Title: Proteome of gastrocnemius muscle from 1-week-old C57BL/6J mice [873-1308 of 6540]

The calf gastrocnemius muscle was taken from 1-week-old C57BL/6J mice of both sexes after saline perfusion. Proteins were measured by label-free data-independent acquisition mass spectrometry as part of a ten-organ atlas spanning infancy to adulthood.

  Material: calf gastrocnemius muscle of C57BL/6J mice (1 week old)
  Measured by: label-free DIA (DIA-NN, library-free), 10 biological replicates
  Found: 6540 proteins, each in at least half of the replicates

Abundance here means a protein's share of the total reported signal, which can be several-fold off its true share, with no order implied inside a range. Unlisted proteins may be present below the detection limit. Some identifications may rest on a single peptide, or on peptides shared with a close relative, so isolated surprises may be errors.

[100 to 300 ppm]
  Gstm1 (Glutathione S-transferase Mu 1)
  Mapre1 (Microtubule-associated protein RP/EB family member 1)
  Nucb1 (Nucleobindin-1)
  Tma7 (Translation machinery-associated protein 7)

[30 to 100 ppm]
  Aamdc (Mth938 domain-containing protein)
  Abcb9 (ABC-type oligopeptide transporter ABCB9)
  Acot13 (Acyl-coenzyme A thioesterase 13)
  Actr1a (Alpha-centractin)
  Actr3 (Actin-related protein 3)
  Acyp1 (Acylphosphatase-1)
  Acyp2 (Acylphosphatase-2)
  Adh5 (Alcohol dehydrogenase class-3)
  Adprh (ADP-ribosylhydrolase ARH1)
  Adrm1 (Proteasomal ubiquitin receptor ADRM1)
  Adsl (Adenylosuccinate lyase)
  Agpat3 (1-acyl-sn-glycerol-3-phosphate acyltransferase gamma)
  Ak2 (Adenylate kinase 2, mitochondrial)
  Ak3 (GTP:AMP phosphotransferase AK3, mitochondrial)
  Akr1a1 (Aldo-keto reductase family 1 member A1)
  Aldh6a1 (Methylmalonate-semialdehyde/malonate-semialdehyde dehydrogenase [acylating], mitochondrial)
  Aldoart1 (Fructose-bisphosphate aldolase)
  Anp32e (Acidic leucine-rich nuclear phosphoprotein 32 family member E)
  Anxa1 (Annexin A1)
  Anxa11 (Annexin A11)
  Anxa3 (Annexin A3)
  Ap2b1 (AP-2 complex subunit beta)
  Ap2m1 (AP-2 complex subunit mu)
  Apoo (MICOS complex subunit Mic26)
  Apool (MICOS complex subunit Mic27)
  Aqp1 (Aquaporin-1)
  Arcn1 (Coatomer subunit delta)
  Arl3 (ADP-ribosylation factor-like protein 3)
  Arpc2 (Actin-related protein 2/3 complex subunit 2)
  Arpc3 (Actin-related protein 2/3 complex subunit 3)
  Arpc5l (Actin-related protein 2/3 complex subunit 5-like protein)
  Arpp19 (cAMP-regulated phosphoprotein 19)
  Art3 (Ecto-ADP-ribosyltransferase 3)
  Atic (Bifunctional purine biosynthesis protein ATIC)
  Atp1b3 (Sodium/potassium-transporting ATPase subunit beta-3)
  Atp6v1e1 (V-type proton ATPase subunit E 1)
  Bag2 (BAG family molecular chaperone regulator 2)
  Basp1 (Brain acid soluble protein 1)
  Bbs1 (BBSome complex member BBS1)
  Bcam (Basal cell adhesion molecule)
  Bcap31 (B-cell receptor-associated protein 31)
  Bclaf1 (Bcl-2-associated transcription factor 1)
  Bicra (BRD4-interacting chromatin-remodeling complex-associated protein)
  Blmh (Bleomycin hydrolase)
  Blvrb (Flavin reductase (NADPH))
  Bzw2 (eIF5-mimic protein 1)
  Cacnb1 (Voltage-dependent L-type calcium channel subunit beta-1)
  Cacng1 (Voltage-dependent calcium channel gamma-1 subunit)
  Cad (Multifunctional protein CAD)
  Camk2a (Calcium/calmodulin-dependent protein kinase type II subunit alpha)
  Camk2d (Calcium/calmodulin-dependent protein kinase type II subunit delta)
  Cand1 (Cullin-associated NEDD8-dissociated protein 1)
  Cand2 (Cullin-associated NEDD8-dissociated protein 2)
  Capn2 (Calpain-2 catalytic subunit)
  Carhsp1 (Calcium-regulated heat stable protein 1)
  Cavin3 (Caveolae-associated protein 3)
  Cbln4 (Cerebellin-4)
  Cbr1 (Carbonyl reductase [NADPH] 1)
  Cbx1 (Chromobox protein homolog 1)
  Ccdc92 (Coiled-coil domain-containing protein 92)
  Cd63 (CD63 antigen)
  Cd81 (CD81 antigen)
  Cdc37 (Hsp90 co-chaperone Cdc37)
  Cdkn1c (Cyclin-dependent kinase inhibitor 1C)
  Cela3b (Chymotrypsin-like elastase family member 3B)
  Cep295 (Centrosomal protein of 295 kDa)
  Cirbp (Cold-inducible RNA-binding protein)
  Clec3b (Tetranectin)
  Clic4 (Chloride intracellular channel protein 4)
  Clint1 (Clathrin interactor 1)
  Cltb (Clathrin light chain B)
  Cmbl (Carboxymethylenebutenolidase homolog)
  Coa7 (Cytochrome c oxidase assembly factor 7)
  Cobl (Protein cordon-bleu)
  Col6a6 (Collagen alpha-6(VI) chain)
  Copa (Coatomer subunit alpha)
  Copb1 (Coatomer subunit beta)
  Copb2 (Coatomer subunit beta')
  Copg1 (Coatomer subunit gamma-1)
  Coq7 (NADPH-dependent 3-demethoxyubiquinone 3-hydroxylase, mitochondrial)
  Coq8a (Atypical kinase COQ8A, mitochondrial)
  Cpt2 (Carnitine O-palmitoyltransferase 2, mitochondrial)
  Crat (Carnitine O-acetyltransferase)
  Crtap (Cartilage-associated protein)
  Cse1l (Exportin-2)
  Cspg4 (Chondroitin sulfate proteoglycan 4)
  Csrp3 (Cysteine and glycine-rich protein 3)
  Cstb (Cystatin-B)
  Ctnna1 (Catenin alpha-1)
  Ctsz (Cathepsin Z)
  Cyb5r3 (NADH-cytochrome b5 reductase 3)
  Cyrib (CYFIP-related Rac1 interactor B)
  Czib (CXXC motif containing zinc binding protein)
  Dad1 (Dolichyl-diphosphooligosaccharide--protein glycosyltransferase subunit DAD1)
  Dbn1 (Drebrin)
  Ddb1 (DNA damage-binding protein 1)
  Ddt (D-dopachrome decarboxylase)
  Ddx1 (ATP-dependent RNA helicase DDX1)
  Dek (Protein DEK)
  Denr (Density-regulated protein)
  Dnm1l (Dynamin-1-like protein)
  Dnm2 (Dynamin-2)
  Dpy30 (Protein dpy-30 homolog)
  Dpysl3 (Dihydropyrimidinase-related protein 3)
  Dusp3 (Dual specificity protein phosphatase 3)
  Dynll2 (Dynein light chain 2, cytoplasmic)
  Echs1 (Enoyl-CoA hydratase, mitochondrial)
  Eci2 (Enoyl-CoA delta isomerase 2)
  Ehbp1l1 (EH domain-binding protein 1-like protein 1)
  Eif2s1 (Eukaryotic translation initiation factor 2 subunit 1)
  Eif2s2 (Eukaryotic translation initiation factor 2 subunit 2)
  Eif2s3x (Eukaryotic translation initiation factor 2 subunit 3, X-linked)
  Eif3a (Eukaryotic translation initiation factor 3 subunit A)
  Eif3b (Eukaryotic translation initiation factor 3 subunit B)
  Eif3c (Eukaryotic translation initiation factor 3 subunit C)
  Eif3e (Eukaryotic translation initiation factor 3 subunit E)
  Eif3g (Eukaryotic translation initiation factor 3 subunit G)
  Eif3k (Eukaryotic translation initiation factor 3 subunit K)
  Eif4a3 (Eukaryotic initiation factor 4A-III)
  Eif4e (Eukaryotic translation initiation factor 4E)
  Eif4g1 (Eukaryotic translation initiation factor 4 gamma 1)
  Eif5 (Eukaryotic translation initiation factor 5)
  Elavl1 (ELAV-like protein 1)
  Eloc (Elongin-C)
  Emilin1 (EMILIN-1)
  Ensa (Alpha-endosulfine)
  Eny2 (Transcription and mRNA export factor ENY2)
  Epb41l2 (Band 4.1-like protein 2)
  Eprs1 (Bifunctional glutamate/proline--tRNA ligase)
  Erbin (Erbin)
  Fbl (rRNA 2'-O-methyltransferase fibrillarin)
  Fbll1 (RNA 2'-O-methyltransferase FBLL1)
  Fbln5 (Fibulin-5)
  Fbn2 (Fibrillin-2)
  Fer1l6 (Fer-1-like 6 (C. elegans))
  Fga (Fibrinogen alpha chain)
  Fgg (Fibrinogen gamma chain)
  Fkbp2 (Peptidyl-prolyl cis-trans isomerase FKBP2)
  Fkbp9 (Peptidyl-prolyl cis-trans isomerase FKBP9)
  Flg2 (Filaggrin-2)
  Flnb (Filamin-B)
  Fubp3 (Far upstream element (FUSE)-binding protein 3)
  Gabarapl2 (Gamma-aminobutyric acid receptor-associated protein-like 2)
  Ganab (Neutral alpha-glucosidase AB)
  Gars1 (Glycine--tRNA ligase)
  Gart (Trifunctional purine biosynthetic protein adenosine-3)
  Gatm (Glycine amidinotransferase, mitochondrial)
  Gbp5 (Guanylate-binding protein 5)
  Gc (Vitamin D-binding protein)
  Gcsh (Glycine cleavage system H protein, mitochondrial)
  Glg1 (Golgi apparatus protein 1)
  Glrx5 (Glutaredoxin-related protein 5, mitochondrial)
  Glyctk (Glycerate kinase)
  Gm6569 (Predicted gene 6569)
  Gmfb (Glia maturation factor beta)
  Gna13 (Guanine nucleotide-binding protein subunit alpha-13)
  Gnb1 (Guanine nucleotide-binding protein G(I)/G(S)/G(T) subunit beta-1)
  Gng12 (Guanine nucleotide-binding protein G(I)/G(S)/G(O) subunit gamma-12)
  Gosr1 (Golgi SNAP receptor complex member 1)
  Gpc4 (Glypican-4)
  Gpx1 (Glutathione peroxidase 1)
  Gpx7 (Glutathione peroxidase 7)
  Grb2 (Growth factor receptor-bound protein 2)
  Grhpr (Glyoxylate reductase/hydroxypyruvate reductase)
  Grpel1 (GrpE protein homolog 1, mitochondrial)
  Gstm5 (Glutathione S-transferase Mu 5)
  Gsto1 (Glutathione S-transferase omega-1)
  Gys1 (Glycogen [starch] synthase, muscle)
  Hhatl (Protein-cysteine N-palmitoyltransferase HHAT-like protein)
  Hibadh (3-hydroxyisobutyrate dehydrogenase, mitochondrial)
  Hint2 (Adenosine 5'-monophosphoramidase HINT2)
  Hip1r (Huntingtin-interacting protein 1-related protein)
  Hmga1 (High mobility group protein HMG-I/HMG-Y)
  Hmgb3 (High mobility group protein B3)
  Hmgcs1 (Hydroxymethylglutaryl-CoA synthase, cytoplasmic)
  Hnrnpa0 (Heterogeneous nuclear ribonucleoprotein A0)
  Hnrnpl (Heterogeneous nuclear ribonucleoprotein L)
  Hnrnpul2 (Heterogeneous nuclear ribonucleoprotein U-like protein 2)
  Hoxd9 (Homeobox protein Hox-D9)
  Hp1bp3 (Heterochromatin protein 1-binding protein 3)
  Hras (GTPase HRas)
  Hsbp1 (Heat shock factor-binding protein 1)
  Hsd17b10 (3-hydroxyacyl-CoA dehydrogenase type-2)
  Hspb3 (Heat shock protein beta-3)
  Ifitm3 (Interferon-induced transmembrane protein 3)
  Ipo5 (Importin-5)
  Itga7 (Integrin alpha-7)
  Itm2a (Integral membrane protein 2A)
  Ivd (Isovaleryl-CoA dehydrogenase, mitochondrial)
  Jph2 (Junctophilin-2)
  Kars1 (Lysine--tRNA ligase)
  Kctd12 (BTB/POZ domain-containing protein KCTD12)
  Kdm3b (Lysine-specific demethylase 3B)
  Kgd4 (Alpha-ketoglutarate dehydrogenase component 4)
  Kif13a (Kinesin-like protein KIF13A)
  Kpna3 (Importin subunit alpha-4)
  Krt5 (Keratin, type II cytoskeletal 5)
  Krt7 (Keratin, type II cytoskeletal 7)
  Krt78 (Keratin 78)
  Lamp1 (Lysosome-associated membrane glycoprotein 1)
  Lap3 (Cytosol aminopeptidase)
  Lima1 (LIM domain and actin-binding protein 1)
  Limch1 (LIM and calponin homology domains-containing protein 1)
  Lims1 (LIM and senescent cell antigen-like-containing domain protein 1)
  Lin7c (Protein lin-7 homolog C)
  Lrpap1 (Alpha-2-macroglobulin receptor-associated protein)
  Lrpprc (Leucine-rich PPR motif-containing protein, mitochondrial)
  Lsm4 (U6 snRNA-associated Sm-like protein LSm4)
  Lsm6 (U6 snRNA-associated Sm-like protein LSm6)
  Lsm7 (U6 snRNA-associated Sm-like protein LSm7)
  Ltbp4 (Latent-transforming growth factor beta-binding protein 4)
  Luc7l2 (Putative RNA-binding protein Luc7-like 2)
  Lypla1 (Acyl-protein thioesterase 1)
  M6pr (Cation-dependent mannose-6-phosphate receptor)
  Manf (Mesencephalic astrocyte-derived neurotrophic factor)
  Map2k1 (Dual specificity mitogen-activated protein kinase kinase 1)
  Mapt (Microtubule-associated protein tau)
  Matr3 (Matrin-3)
  Mbnl2 (Muscleblind-like protein 2)
  Mcu (Calcium uniporter protein, mitochondrial)
  Mdp1 (Magnesium-dependent phosphatase 1)
  Mfap2 (Microfibrillar-associated protein 2)
  Micos10 (MICOS complex subunit Mic10)
  Micos13 (MICOS complex subunit MIC13)
  Mlec (Malectin)
  Mlip (Muscular LMNA-interacting protein)
  Mocs3 (Adenylyltransferase and sulfurtransferase MOCS3)
  Mpc1 (Mitochondrial pyruvate carrier 1)
  Mpc2 (Mitochondrial pyruvate carrier 2)
  Mrpl11 (Large ribosomal subunit protein uL11m)
  Mrpl58 (Large ribosomal subunit protein mL62)
  Msrb3 (Methionine-R-sulfoxide reductase B3, mitochondrial)
  Mtarc2 (Mitochondrial amidoxime reducing component 2)
  Mtatp8 (ATP synthase F(0) complex subunit 8)
  Mtdh (Protein LYRIC)
  Mtnd4 (NADH-ubiquinone oxidoreductase chain 4)
  Mustn1 (Musculoskeletal embryonic nuclear protein 1)
  Mycbp (c-Myc-binding protein)
  Myof (Myoferlin)
  Myoz3 (Myozenin-3)
  Mypn (Myopalladin)
  Napa (Alpha-soluble NSF attachment protein)
  Nars1 (Asparagine--tRNA ligase, cytoplasmic)
  Nasp (Nuclear autoantigenic sperm protein)
  Ncam1 (Neural cell adhesion molecule 1)
  Ndufa1 (NADH dehydrogenase [ubiquinone] 1 alpha subcomplex subunit 1)
  Nenf (Neudesin)
  Nono (Non-POU domain-containing octamer-binding protein)
  Nptn (Neuroplastin)
  Nucb2 (Nucleobindin-2)
  Nudc (Nuclear migration protein nudC)
  Nudt3 (Diphosphoinositol polyphosphate phosphohydrolase 1)
  Ociad1 (OCIA domain-containing protein 1)
  Ola1 (Obg-like ATPase 1)
  Or9g19 (Olfactory receptor 9G19)
  Ostf1 (Osteoclast-stimulating factor 1)
  Otub1 (Ubiquitin thioesterase OTUB1)
  Oxct1 (Succinyl-CoA:3-ketoacid coenzyme A transferase 1, mitochondrial)
  Oxsr1 (Serine/threonine-protein kinase OSR1)
  P3h1 (Prolyl 3-hydroxylase 1)
  P4ha1 (Prolyl 4-hydroxylase subunit alpha-1)
  Pabpc4 (Polyadenylate-binding protein)
  Pacsin2 (Protein kinase C and casein kinase substrate in neurons protein 2)
  Padi2 (Protein-arginine deiminase type-2)
  Pafah1b1 (Platelet-activating factor acetylhydrolase IB subunit beta)
  Paics (Bifunctional phosphoribosylaminoimidazole carboxylase/phosphoribosylaminoimidazole succinocarboxamide synthetase)
  Paip1 (Polyadenylate-binding protein-interacting protein 1)
  Pcmt1 (Protein-L-isoaspartate(D-aspartate) O-methyltransferase)
  Pdap1 (28 kDa heat- and acid-stable phosphoprotein)
  Pdcl3 (Phosducin-like protein 3)
  Pdia4 (Protein disulfide-isomerase A4)
  Pdk2 ([Pyruvate dehydrogenase (acetyl-transferring)] kinase isozyme 2, mitochondrial)
  Pea15 (Astrocytic phosphoprotein PEA-15)
  Pfdn6 (Prefoldin subunit 6)
  Pfn2 (Profilin-2)
  Phpt1 (14 kDa phosphohistidine phosphatase)
  Pin1 (Peptidyl-prolyl cis-trans isomerase NIMA-interacting 1)
  Plin1 (Perilipin-1)
  Pls3 (Plastin-3)
  Ppa1 (Inorganic pyrophosphatase)
  Ppid (Peptidyl-prolyl cis-trans isomerase D)
  Ppm1a (Protein phosphatase 1A)
  Ppm1b (Protein phosphatase 1B)
  Ppp1cb (Serine/threonine-protein phosphatase PP1-beta catalytic subunit)
  Ppp1r12b (Protein phosphatase 1 regulatory subunit 12B)
  Ppp1r14c (Protein phosphatase 1 regulatory subunit 14C)
  Ppp1r7 (Protein phosphatase 1 regulatory subunit 7)
  Prelp (Prolargin)
  Prep (Prolyl endopeptidase)
  Prkaca (cAMP-dependent protein kinase catalytic subunit alpha)
  Prkar2a (cAMP-dependent protein kinase type II-alpha regulatory subunit)
  Prmt1 (Protein arginine N-methyltransferase 1)
  Prnd (Prion-like protein doppel)
  Prpf19 (Pre-mRNA-processing factor 19)
  Psmb3 (Proteasome subunit beta type-3)
  Psmb4 (Proteasome subunit beta type-4)
  Psmb5 (Proteasome subunit beta type-5)
  Psmb6 (Proteasome subunit beta type-6)
  Psmb7 (Proteasome subunit beta type-7)
  Psmc2 (26S proteasome regulatory subunit 7)
  Psmc5 (26S proteasome regulatory subunit 8)
  Psmd1 (26S proteasome non-ATPase regulatory subunit 1)
  Psmd11 (26S proteasome non-ATPase regulatory subunit 11)
  Psmd12 (26S proteasome non-ATPase regulatory subunit 12)
  Psmd13 (26S proteasome non-ATPase regulatory subunit 13)
  Psmd14 (26S proteasome non-ATPase regulatory subunit 14)
  Psmd3 (26S proteasome non-ATPase regulatory subunit 3)
  Psmd6 (26S proteasome non-ATPase regulatory subunit 6)
  Psmd8 (26S proteasome non-ATPase regulatory subunit 8)
  Psmd9 (26S proteasome non-ATPase regulatory subunit 9)
  Psme2 (Proteasome activator complex subunit 2)
  Ptbp1 (Polypyrimidine tract-binding protein 1)
  Ptges2 (Prostaglandin E synthase 2)
  Purb (Transcriptional regulator protein Pur-beta)
  Rab18 (Ras-related protein Rab-18)
  Rab2a (Ras-related protein Rab-2A)
  Rab5b (Ras-related protein Rab-5B)
  Rab6a (Ras-related protein Rab-6A)
  Rab7a (Ras-related protein Rab-7a)
  Ralb (Ras-related protein Ral-B)
  Rbm38 (RNA-binding protein 38)
  Rbmxl1 (RNA binding motif protein, X-linked-like-1)
  Rbp1 (Retinol-binding protein 1)
  Rcsd1 (CapZ-interacting protein)
  Rdx (Radixin)
  Recql5 (ATP-dependent DNA helicase Q5)
  Reep5 (Receptor expression-enhancing protein 5)
  Rnh1 (Ribonuclease inhibitor)
  Rpl37a (Large ribosomal subunit protein eL43)
  Rpn2 (Dolichyl-diphosphooligosaccharide--protein glycosyltransferase subunit 2)
  Rps6ka3 (Ribosomal protein S6 kinase alpha-3)
  Rras (Ras-related protein R-Ras)
  Rrp1 (Ribosomal RNA processing protein 1 homolog A)
  Rtcb (RNA-splicing ligase RtcB homolog)
  Rtl5 (Retrotransposon Gag-like protein 5)
  Rtn1 (Reticulon-1)
  Rtn3 (Reticulon-3)
  Rwdd1 (RWD domain-containing protein 1)
  S100a9 (Protein S100-A9)
  Safb (Scaffold attachment factor B1)
  Sap18 (Histone deacetylase complex subunit SAP18)
  Sars1 (Serine--tRNA ligase, cytoplasmic)
  Scarb2 (Lysosome membrane protein 2)
  Sccpdh (Saccharopine dehydrogenase-like oxidoreductase)
  Scn2b (Sodium channel regulatory subunit beta-2)
  Sdhd (Succinate dehydrogenase [ubiquinone] cytochrome b small subunit, mitochondrial)
  Sec23a (Protein transport protein Sec23A)
  Sec31a (Protein transport protein Sec31A)
  Septin11 (Septin-11)
  Septin2 (Septin-2)
  Septin7 (Septin-7)
  Serpinb6 (Serpin B6)
  Serpinb6b (NK13)
  Serpinf2 (Alpha-2-antiplasmin)
  Sf1 (Splicing factor 1)
  Sf3a1 (Splicing factor 3A subunit 1)
  Sf3a3 (Splicing factor 3A subunit 3)
  Sgcb (Beta-sarcoglycan)
  Sgcg (Gamma-sarcoglycan)
  Sh3glb1 (Endophilin-B1)
  Slc16a3 (Monocarboxylate transporter 4)
  Slc25a20 (Mitochondrial carnitine/acylcarnitine carrier protein)
  Slfn5 (Schlafen family member 5)
  Smtn (Smoothelin)
  Sncg (Gamma-synuclein)
  Snd1 (Staphylococcal nuclease domain-containing protein 1)
  Snrnp70 (U1 small nuclear ribonucleoprotein 70 kDa)
  Snrpa (U1 small nuclear ribonucleoprotein A)
  Snrpa1 (U2 small nuclear ribonucleoprotein A')
  Snrpd2 (Small nuclear ribonucleoprotein Sm D2)
  Snx1 (Sorting nexin-1)
  Snx2 (Sorting nexin-2)
  Snx25 (Sorting nexin-25)
  Spmap2l (Sperm microtubule associated protein 2-like)
  Sptb (Spectrin beta chain, erythrocytic)
  Srm (Spermidine synthase)
  Srsf5 (Serine/arginine-rich splicing factor 5)
  Ssb (Lupus La protein homolog)
  Ssbp1 (Single-stranded DNA-binding protein, mitochondrial)
  Ssr4 (Translocon-associated protein subunit delta)
  Stt3a (Dolichyl-diphosphooligosaccharide--protein glycosyltransferase subunit STT3A)
  Stub1 (E3 ubiquitin-protein ligase CHIP)
  Sumo1 (Small ubiquitin-related modifier 1)
  Sypl1 (Synaptophysin-like protein 1)
  Tardbp (TAR DNA-binding protein 43)
  Tecr (Very-long-chain enoyl-CoA reductase)
  Tfam (Transcription factor A, mitochondrial)
  Tfg (TFG protein)
  Tgfbi (Transforming growth factor-beta-induced protein ig-h3)
  Tgm2 (Protein-glutamine gamma-glutamyltransferase 2)
  Thrap3 (Thyroid hormone receptor-associated protein 3)
  Thy1 (Thy-1 membrane glycoprotein)
  Timm10 (Mitochondrial import inner membrane translocase subunit Tim10)
  Timm8a1 (Mitochondrial import inner membrane translocase subunit Tim8 A)
  Timm9 (Mitochondrial import inner membrane translocase subunit Tim9)
  Tln2 (Talin-2)
  Tmed10 (Transmembrane emp24 domain-containing protein 10)
  Tmem182 (Transmembrane protein 182)
  Tmem38a (Trimeric intracellular cation channel type A)
  Tmod1 (Tropomodulin-1)
  Tmod3 (Tropomodulin-3)
  Tnmd (Tenomodulin)
  Tom1 (Target of Myb1 membrane trafficking protein)
  Tomm70 (Mitochondrial import receptor subunit TOM70)
  Trappc3 (Trafficking protein particle complex subunit 3)
  Trim55 (Tripartite motif-containing 55)
  Try10 (Trypsin 10)
  Tsc22d1 (TSC22 domain family protein 1)
  Tsc22d4 (TSC22 domain family protein 4)
  Twf2 (Twinfilin-2)
  Txlnb (Beta-taxilin)
  U2af1 (Splicing factor U2AF 35 kDa subunit)
  Ube2k (Ubiquitin-conjugating enzyme E2 K)
  Ubfd1 (Ubiquitin domain-containing protein UBFD1)
  Ubl4a (Ubiquitin-like protein 4A)
  Ubl5 (Ubiquitin-like protein 5)
  Ubqln2 (Ubiquilin-2)
  Uchl3 (Ubiquitin carboxyl-terminal hydrolase isozyme L3)
  Ufm1 (Ubiquitin-fold modifier 1)
  Unc45b (Protein unc-45 homolog B)
  Uso1 (General vesicular transport factor p115)
  Usp5 (Ubiquitin carboxyl-terminal hydrolase 5)
  Usp9y (Ubiquitin carboxyl-terminal hydrolase 9Y)
  Vbp1 (Prefoldin subunit 3)
  Vps35 (Vacuolar protein sorting-associated protein 35)
  Vps4b (Vacuolar protein sorting-associated protein 4B)
  Vwa5a (von Willebrand factor A domain-containing protein 5A)
  Ybx1 (Y-box-binding protein 1)
  Zfhx4 (Zinc finger homeobox protein 4)
  Zfp777 (Zinc finger protein 777)
  Znf706 (Zinc finger protein 706)
  Zyx (Zyxin)